SORCS3 – VPS10 domain-containing receptor SorCS3, Homo sapiens

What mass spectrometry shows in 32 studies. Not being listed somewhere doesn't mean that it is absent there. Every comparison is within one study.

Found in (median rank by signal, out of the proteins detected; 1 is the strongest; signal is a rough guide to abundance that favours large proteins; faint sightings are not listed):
cerebrospinal fluid; no. 400 of 910 (18 studies, middle half 270 to 490)
perirhinal cortex; no. 2400 of 4900 (1 study)
CA1 region of hippocampus; no. 2600 of 5300 (1 study)
hippocampus; no. 2700 of 5300 (1 study)
entorhinal cortex; no. 2700 of 4800 (1 study)
iPSC-derived neurons; no. 4200 of 8200 (2 studies, 3000 to 5400)
prefrontal cortex; no. 4300 of 8500 (1 study)
dermal fibroblasts; no. 3600 of 5900 (1 study)
hippocampal graft (Homo sapiens with Mus musculus); no. 4300 of 7600 (1 study)
cerebral cortex; no. 3700 of 5600 (1 study)
iPSC-derived neural cells; no. 4700 of 8300 (1 study)
iPSC-derived dopaminergic neurons; no. 4900 of 8800 (1 study)
Mast97 cells; no. 5400 of 8700 (1 study)

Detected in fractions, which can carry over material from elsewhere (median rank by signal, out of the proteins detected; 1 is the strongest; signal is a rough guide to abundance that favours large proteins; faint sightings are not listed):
cerebrospinal fluid, bead-enriched fraction; no. 160 of 880 (1 study)

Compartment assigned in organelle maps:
plasma membrane; iNeurons

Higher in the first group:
10-week cortical organoids differentiated from human induced pluripotent stem cells vs human induced pluripotent stem cells (UCLiOO017-A-1 line); cortical organoids (BrainPhys medium) vs undifferentiated iPSCs: quantified only in BrainPhys organoid (n=3)
human iPSC-derived cells carrying doxycycline-inducible NGN2, cultured feeder-free; day 14 of neuronal induction vs undifferentiated iPSCs: quantified only in Day 14 neurons (n=3)
human KOLF2.1J iPSCs differentiated into neurons in culture; day 21 of neuronal differentiation vs undifferentiated iPSCs: 1.8× (n=5)
human KOLF2.1J iPSCs differentiated into neurons in culture; day 28 of neuronal differentiation vs undifferentiated iPSCs: 1.6× (n=5)

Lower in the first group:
cerebrospinal fluid from human patients; subarachnoid hemorrhage vs control: 2× (n=4)
human iPSC-derived (KOLF2.1J) neurons differentiated for 21 days; HSV-1 (MOI 0.1, 5 days) vs mock infection: quantified only in mock 5 d (n=3)
human iPSC-derived (KOLF2.1J) neurons differentiated for 21 days; HSV-1 (MOI 1, 5 days) vs mock infection: quantified only in mock 5 d (n=3)